## Homo sapiens CCK, Cholecystokinin [P06307]

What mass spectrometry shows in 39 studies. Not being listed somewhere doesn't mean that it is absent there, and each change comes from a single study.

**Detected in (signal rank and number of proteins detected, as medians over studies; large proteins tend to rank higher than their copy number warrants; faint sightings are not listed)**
jejunum; rank 9 of 160 (1 study)
K cells; rank 4 of 23 (1 study)
duodenal organoid cells; rank 5 of 23 (1 study)
stem cell-derived islets; rank 390 of 4700 (1 study)
frontal cortex; rank 1000 of 5500 (2 studies, 660 to 1400)
jejunal mucosa; rank 1100 of 6400 (1 study)
duodenum; rank 600 of 1500 (1 study)
cerebrospinal fluid; rank 530 of 1100 (12 studies, middle half 360 to 630)
intestine; rank 900 of 2200 (1 study)
perirhinal cortex; rank 1500 of 4900 (1 study)
cerebral cortex; rank 1500 of 4600 (4 studies, 1200 to 2500)
temporal lobe; rank 1600 of 3800 (1 study)
jejunal enterocytes; rank 2100 of 6200 (1 study)
CA1 region of hippocampus; rank 2100 of 5300 (1 study)
entorhinal cortex; rank 2100 of 4800 (1 study)
hippocampus; rank 2500 of 4800 (3 studies, 2400 to 2500)
premotor cortex; rank 2300 of 3700 (1 study)
brain; rank 2700 of 5100 (3 studies, 860 to 3000)
occipital cortex; rank 2400 of 3800 (1 study)
white matter; rank 4700 of 6900 (1 study)
prefrontal cortex; rank 5900 of 8500 (1 study)

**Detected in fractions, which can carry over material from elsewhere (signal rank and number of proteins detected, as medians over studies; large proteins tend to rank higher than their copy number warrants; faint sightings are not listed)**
prefrontal cortex, extracellular vesicles; rank 59 of 820 (1 study)
caudate nucleus, extracellular vesicles; rank 120 of 840 (1 study)
hippocampus, extracellular vesicles; rank 220 of 870 (1 study)

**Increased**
EBV infection (14 days) vs uninfected, in primary B cells isolated from human peripheral blood and cultured: 4.6× (n=3)
ONECUT2 induction with doxycycline vs uninduced, in human NCI-H510 small cell lung cancer cells with doxycycline-inducible ONECUT2: quantified only in ONECUT2 induced (n=4)

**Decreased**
Alzheimer's disease (Braak 4-6) vs non-demented controls (Braak 0-3), in frontal cortex tissue homogenates from human donors: 2.2× (n=30)

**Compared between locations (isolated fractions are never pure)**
density fraction 4 (endo-lysosomal-enriched EVs) vs fraction 1 (plasma membrane-enriched EVs), in extracellular vesicles isolated by density gradient from postmortem brain tissue of individuals with Alzheimer's disease: 3× higher (n=8)
density fraction 7 (mitochondria-enriched EVs) vs fraction 4 (endo-lysosomal-enriched EVs), in extracellular vesicles isolated by density gradient from postmortem brain tissue of individuals with Alzheimer's disease: 3.3× lower (n=8)
extracellular vesicles vs input CSF, in Homo sapiens cerebrospinal fluid: quantified only in input CSF (n=2, technical repeats)
Venus-positive M-cells vs Venus-negative cells, in FACS-sorted cells from human duodenal organoids with a motilin-Venus reporter: quantified only in Venus positive M-cells (n=3)
white matter vs cortex in control brain, in laser-microdissected formalin-fixed post-mortem human brain tissue: quantified only in control cortex (n=3)